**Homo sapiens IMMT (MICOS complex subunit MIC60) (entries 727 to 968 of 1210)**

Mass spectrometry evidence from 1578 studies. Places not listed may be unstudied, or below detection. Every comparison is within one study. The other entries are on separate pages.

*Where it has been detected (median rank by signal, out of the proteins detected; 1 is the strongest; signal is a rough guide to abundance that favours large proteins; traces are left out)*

HD-MB03 cells | #800 of 4300 (2 studies, 440 to 1200)
primary hepatocytes | #860 of 4900 (3 studies, 650 to 890)
oral squamous cell carcinoma tissue | #500 of 1700 (1 study)
vertebra bone marrow | #900 of 5400 (1 study)
prostate tumor xenograft | #480 of 1500 (1 study)
NCI-H292 cells | #560 of 2000 (1 study)
BEAS-2B cells | #620 of 2500 (3 studies, 390 to 1000)
jejunal enteroids | #1000 of 6700 (1 study)
skull bone marrow | #820 of 4300 (1 study)
3D bone model | #720 of 3300 (1 study)
bone marrow-derived mesenchymal stromal cells | #320 of 650 (1 study)
cortex-derived Silk-Ovarioids | #300 of 580 (1 study)
head and neck squamous cell carcinoma tumor | #1200 of 9200 (1 study)
SNU-387 cells | #1000 of 6300 (2 studies, 700 to 1300)
IGROV1 cells | #930 of 5200 (1 study)
CaOV3 cells | #920 of 5000 (1 study)
IMR-90 cells | #1100 of 7500 (1 study)
triple-negative breast cancer cells | #620 of 2300 (1 study)
intracellular in epithelial cells (Pseudomonas aeruginosa with Homo sapiens) | #850 of 4200 (1 study)
iPSC-derived midbrain dopaminergic neurons | #1100 of 6800 (2 studies, 940 to 1200)
epithelium overlying fibroblastic foci | #660 of 2500 (1 study)
articular chondrocytes | #1100 of 7200 (1 study)
urinary bladder | #730 of 3100 (2 studies, 670 to 790)
NLF cells | #790 of 3600 (1 study)
kidney cortex | #910 of 4600 (2 studies, 81 to 1700)
tonsil | #800 of 3600 (2 studies, 800 to 810)
mature scar | #500 of 1400 (1 study)
cytotrophoblast progenitor cells | #730 of 2900 (1 study)
medulla-derived Silk-Ovarioids | #330 of 580 (1 study)
brain parenchyma | #330 of 570 (1 study)
intestine | #670 of 2400 (2 studies, 540 to 800)
SK-N-BE(2)-C cells | #960 of 4700 (1 study)
aortic valve | #860 of 3800 (1 study)
bone marrow stromal cells | #750 of 2800 (2 studies, 600 to 910)
frontal lobe | #780 of 3000 (1 study)
skin | #840 of 3400 (11 studies, middle half 610 to 1000)
HGEK-16 gingival keratinocytes (Homo sapiens with Aggregatibacter aphrophilus with Aggregatibacter actinomycetemcomitans) | #840 of 3300 (1 study)
pancreatic tumor stroma | #640 of 1900 (1 study)
MDA-MB-415 cells | #920 of 4000 (1 study)
ovary | #880 of 3600 (2 studies, 780 to 980)
HEK293A cells | #970 of 4400 (1 study)
786-O cells | #640 of 1900 (2 studies, 630 to 650)
BxPC-3 cells | #860 of 3300 (3 studies, 730 to 870)
NCH82 cells | #760 of 2600 (1 study)
epidermal keratinocytes | #810 of 2900 (3 studies, 170 to 870)
HCC1937 cells | #950 of 4100 (1 study)
LP-1 cells | #1400 of 8100 (1 study)
HGEK-16 gingival keratinocytes (Homo sapiens with Aggregatibacter aphrophilus) | #870 of 3300 (1 study)
coronary artery | #450 of 880 (1 study)
skin organoid epidermis | #1300 of 7100 (1 study)
pluripotent stem cells | #1100 of 5600 (1 study)
NIH:OVCAR-3 cells | #1100 of 4900 (1 study)
outer annulus fibrosus | #600 of 1500 (1 study)
IMR-32 cells | #870 of 3200 (1 study)
intervertebral disc | #580 of 1400 (1 study)
amnion | #720 of 2100 (1 study)
HGEK-16 gingival keratinocytes | #870 of 3100 (1 study)
NB4 cells | #1100 of 4900 (2 studies, 150 to 2000)
SU-DIPGXIII cells | #800 of 2600 (1 study)
placenta barrier model | #1300 of 7000 (1 study)
Huh-7 Lunet cells | #820 of 2700 (1 study)
cortical plate | #800 of 2600 (1 study)
duodenum | #580 of 1300 (2 studies, 450 to 710)
iPSC-derived cardiomyocyte differentiation culture | #1000 of 4400 (1 study)
iPSC-derived midbrain progenitor cells | #1300 of 6700 (1 study)
ventricular zone | #820 of 2600 (1 study)
neutrophils | #900 of 3100 (4 studies, 820 to 1400)
melanoma tumor | #850 of 2700 (1 study)
decidua | #710 of 1900 (1 study)
Huh7 cells (Homo sapiens with Poliovirus) | #700 of 1800 (1 study)
epidermis | #780 of 2300 (3 studies, 640 to 800)
MDA-MB-436 cells | #680 of 1600 (1 study)
gastric tumor tissue | #650 of 1500 (1 study)
HGEK-16 gingival keratinocytes (Homo sapiens with Aggregatibacter actinomycetemcomitans) | #980 of 3300 (1 study)
Huh7 cells (Homo sapiens with Dengue virus) | #730 of 1800 (1 study)
GAMG cells | #1500 of 7000 (2 studies, 450 to 2500)
HCC38 cells | #540 of 960 (1 study)
dental pulp | #520 of 870 (1 study)
adipose-derived stem cells | #990 of 3100 (1 study)
lymph node | #800 of 2000 (1 study)
olfactory mucosa | #1000 of 3300 (1 study)
breast lobules | #550 of 900 (1 study)
LM2 cells | #1600 of 7400 (1 study)
H1792 cells | #990 of 2900 (1 study)
epidermis of skin equivalent | #1100 of 3700 (1 study)
thrombus | #780 of 1800 (2 studies, 540 to 1000)
kidney organoids | #1200 of 3800 (2 studies, 690 to 1600)
blood neutrophils | #1200 of 3900 (8 studies, middle half 920 to 1300)
Kasumi-1 cells | #1400 of 5200 (2 studies, 160 to 2500)
ES-2 cells | #1300 of 4800 (1 study)
sputum | #960 of 2600 (1 study)
neural retina | #540 of 810 (1 study)
HEK293T cells (Homo sapiens with Human immunodeficiency virus 1) | #530 of 800 (1 study)
epiretinal membrane | #640 of 1200 (1 study)
endometrium | #1200 of 4000 (1 study)
Huh7 cells (Homo sapiens with Zika virus) | #850 of 1800 (1 study)
trigeminal ganglion | #960 of 2300 (1 study)
medulla oblongata | #1100 of 2900 (1 study)
spleen | #1200 of 3200 (1 study)
alveoli | #770 of 1400 (1 study)
gingiva | #780 of 1400 (1 study)
intermediate monocytes | #1300 of 4100 (1 study)
oral squamous cell carcinoma | #1400 of 4600 (1 study)
mural thrombus | #870 of 1700 (1 study)
lens | #670 of 980 (1 study)
blood | #1300 of 3400 (1 study)
OMM2.3 cells | #1300 of 3300 (1 study)
cultured adipocytes | #1700 of 6000 (1 study)
aortic endothelial cells | #1700 of 6100 (2 studies, 1000 to 2500)
circulating osteoprogenitor cells | #1200 of 2900 (1 study)
Hs 578T cells | #1700 of 5600 (2 studies, 100 to 3300)
anus | #1100 of 2600 (1 study)
gastric tumor tissue immune cells | #920 of 1600 (1 study)
ACH-3P cells | #1200 of 2600 (1 study)
teratoma | #1400 of 3400 (1 study)
choroid plexus organoids | #1900 of 6300 (1 study)
tear fluid | #1400 of 3200 (2 studies, 980 to 1800)
gastric tumor stroma | #970 of 1500 (1 study)
gingival crevicular fluid (Homo sapiens with microbial community) | #1200 of 2500 (1 study)
ocular surface | #1100 of 1600 (1 study)
Flp-In 293 cells | #2400 of 7700 (1 study)
appendix | #1200 of 2000 (1 study)
BJ fibroblasts | #1400 of 2500 (1 study)
olfactory neuroepithelial cells | #1600 of 2900 (1 study)
HMEC-1 cells | #1700 of 3300 (1 study)
premotor cortex | #1800 of 3700 (1 study)
monocyte-derived mature dendritic cells (Homo sapiens with Human alphaherpesvirus 2) | #1900 of 3900 (1 study)
mature monocyte-derived dendritic cells | #2000 of 3800 (1 study)
rectal cancer | #2200 of 4000 (1 study)
mature monocyte-derived dendritic cells (Homo sapiens with human herpesvirus 2) | #2200 of 3800 (1 study)
stratum corneum | #2100 of 3500 (1 study)
monocyte-derived mature dendritic cells (Homo sapiens with Human alphaherpesvirus 1) | #2300 of 3900 (1 study)
monocyte-derived mature dendritic cells | #2300 of 3900 (1 study)
mature monocyte-derived dendritic cells (Homo sapiens with human herpesvirus 1) | #2500 of 3800 (1 study)
pancreatic cancer cell lines | #2400 of 3500 (1 study)
lymphoma cell lines | #5900 of 9100 (1 study)

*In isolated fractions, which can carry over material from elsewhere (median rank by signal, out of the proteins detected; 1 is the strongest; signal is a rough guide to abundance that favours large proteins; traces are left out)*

SH-SY5Y cells, cell surface | #7 of 2300 (1 study)
K562 cells, mitochondria | #13 of 3100 (1 study)
HCT116 cells, mitochondria | #10 of 1900 (2 studies, 10 to 11)
SHEP21N cells, membranes | #14 of 3200 (1 study)
NCI-H358 tumoroids, extracellular matrix extract | #13 of 2500 (1 study)
lung adenocarcinoma cell lines, membranes | #16 of 2200 (1 study)
MOLM-13 cells, mitochondria | #17 of 2100 (1 study)
retinal pigment epithelium, mitochondria-enriched fraction | #40 of 4100 (1 study)
HAP1 cells, mitochondria | #38 of 2700 (1 study)
cerebral cortex, synaptoneurosomes | #65 of 5400 (1 study)
U2OS cells, mitochondria | #42 of 2100 (1 study)
foreskin fibroblasts, nucleus | #65 of 4500 (1 study)
RPMI 8226 cells, cell surface | #54 of 2900 (2 studies, 42 to 65)
MCF7 cells, membrane and organelle fraction | #44 of 1800 (1 study)
adipocytes, mitochondria | #47 of 2000 (1 study)
glioblastoma cells, mitochondria-associated membranes | #94 of 7500 (1 study)
Caco-2 cells, membranes | #59 of 2600 (1 study)
HEK293T cells, mitochondria | #62 of 2800 (2 studies, 29 to 95)
kidney tubulointerstitium, cellular fraction | #53 of 2000 (1 study)
iPSC-derived cortical neurons, insoluble fraction | #70 of 3200 (1 study)
substantia nigra, synaptosomes | #43 of 1100 (1 study)
HepG2 cells, mitochondria | #57 of 1700 (1 study)
spinal cord, synaptoneurosomes | #100 of 5500 (1 study)
LAPC-4 cells, extracellular vesicles | #110 of 5600 (1 study)
K562 cells, NP-40-soluble fraction | #110 of 5400 (1 study)
RPE-1 cells, cell-derived extracellular matrix | #51 of 1200 (1 study)
HL-60 cells, SMA-resistant membranes | #55 of 1400 (1 study)
PC-3 cells, membranes | #100 of 4600 (1 study)
RPE1 cells, chromatin | #100 of 4600 (1 study)
skeletal muscle, mitochondria-enriched fraction | #51 of 1100 (1 study)
BV-173 cells, cell surface | #78 of 2500 (1 study)
L363 cells, cell surface | #87 of 3000 (1 study)
lung fibroblasts, extracellular matrix | #47 of 850 (1 study)
glomerulus, cellular fraction | #77 of 2300 (1 study)
induced pluripotent stem cells, mitochondria-enriched membranes | #94 of 3300 (1 study)
fibroblasts, mitochondria | #81 of 2300 (1 study)
iPSC-derived cardiac fibroblast matrix, decellularized extracellular matrix | #130 of 5700 (1 study)
HEK293 cells, mitochondria | #98 of 3100 (6 studies, 28 to 430)
angular gyrus, sarkosyl-insoluble fraction | #150 of 7500 (1 study)
U2OS cells, chromatin | #98 of 3100 (1 study)
K562 cells, lysosomes | #110 of 3700 (1 study)
HEK293 cells, polysome fractions 9-10 | #100 of 2900 (1 study)
PNT2 cells, membranes | #110 of 3000 (1 study)
metastatic melanoma tissue, extracellular vesicles | #160 of 6000 (1 study)
SUP-B15 cells, cell surface | #100 of 2300 (1 study)
SK-N-AS cells, plasma membrane | #140 of 4400 (1 study)
trophectoderm stem cells, nanovesicles | #95 of 2100 (1 study)
SK-BR-3 cells, membranes | #100 of 2500 (1 study)
AMO-1 cells, cell surface | #110 of 2600 (3 studies, 60 to 280)
dermal fibroblasts, extracellular matrix | #82 of 1400 (1 study)
DOK cells, migrasomes | #110 of 2300 (1 study)
pancreatic cancer cell lines, nucleus | #120 of 2800 (1 study)
retina, RIPA buffer extract | #160 of 4600 (1 study)
MIA PaCa-2 cells, membranes | #110 of 2300 (1 study)
SH-SY5Y cells, extracellular neuromelanin-like granules | #100 of 1900 (1 study)
appendix, lysosome-enriched fraction | #110 of 2100 (1 study)
fibroblasts, organelles | #200 of 6700 (1 study)
NCI-H358 cells in decellularized lung scaffold, extracellular matrix extract (Homo sapiens with Rattus norvegicus) | #130 of 3000 (1 study)
fetal cortex cerebroids, soluble ECM fraction | #130 of 2800 (1 study)
substantia nigra pars compacta, neuromelanin granules | #84 of 1200 (1 study)
fibroblasts, organelles (Homo sapiens with Murine respirovirus) | #210 of 6700 (1 study)
MDA-MB-231 cells, cell surface | #54 of 450 (1 study)
ARH-77 cells, cell surface | #130 of 2500 (1 study)
K562 cells, mitochondria insoluble fraction | #140 of 2700 (1 study)
HEK293 cells, exported nanoparticle-condensate complexes | #130 of 2500 (1 study)
NCCIT cells, membranes | #160 of 3400 (1 study)
HCT116 cells, membranes | #150 of 3100 (2 studies, 39 to 260)
HEK293 cells, nucleoplasm | #160 of 3400 (1 study)
cerebral cortex, microvessels | #220 of 6100 (1 study)
neuroblastoma xenograft, plasma membrane | #190 of 4300 (1 study)
brain white matter, myelin | #200 of 4600 (1 study)
MDA-MB-231 cells, nucleus | #200 of 4600 (1 study)
HEK293 cells, polysome fractions 11-20 | #140 of 2300 (1 study)
HEK293F cells, nucleus | #220 of 5100 (1 study)
SK-N-BE(2)-C cells, plasma membrane | #220 of 4900 (1 study)
MDS-L cells, nucleus | #160 of 2400 (1 study)
TOM-1 cells, cell surface | #160 of 2300 (1 study)
fibroblasts, nucleus | #270 of 6600 (1 study)
KE-37 cells, centrosomes | #180 of 3000 (1 study)
P493-6 cells, membranes | #180 of 2700 (1 study)
BEL-1 cells, cell surface | #160 of 2300 (1 study)
HL-60 cells, nucleus | #140 of 1600 (2 studies, 90 to 180)
HEK293F cells, microsomes | #210 of 3500 (1 study)
EBV B lymphoblastoid cells, cell surface | #180 of 2700 (1 study)
SEM cells, cell surface | #170 of 2400 (1 study)
U2OS cells, mitochondria-enriched membranes | #230 of 3900 (1 study)
HEK293 cells, soluble fraction | #240 of 4300 (1 study)
fibroblasts, nucleus (Homo sapiens with Murine respirovirus) | #310 of 6600 (1 study)
vascular smooth muscle cells, extracellular matrix | #85 of 480 (1 study)
omentum, extracellular matrix | #110 of 730 (1 study)
H1299 cells, nuclear inclusions | #230 of 3300 (1 study)
IMR-5 cells, plasma membrane | #270 of 4500 (1 study)
breast, extracellular matrix | #94 of 540 (1 study)
SH-SY5Y cells, plasma membrane | #280 of 4600 (1 study)
HEK293T cells, mitoribosomes | #99 of 580 (1 study)
liver, microsomes | #260 of 3800 (1 study)
melanoma cells, 40S ribosomal subunits | #91 of 460 (1 study)
K562 cells, SMA-resistant membranes | #110 of 710 (1 study)
U2OS cells, mitochondrial membranes | #260 of 3600 (1 study)
KBM-7 cells, chromatin | #250 of 3200 (1 study)
rhabdomyosarcoma cells, membranes | #300 of 4500 (1 study)
kidney organoids, extracellular matrix | #270 of 3500 (1 study)
RS4;11 cells, cell surface | #240 of 2600 (1 study)
middle frontal gyrus, membranes | #190 of 1700 (1 study)
engineered vascular tissue, ECM-enriched extract (guanidine) | #420 of 7800 (1 study)
kidney organoids, cellular fraction | #310 of 4100 (1 study)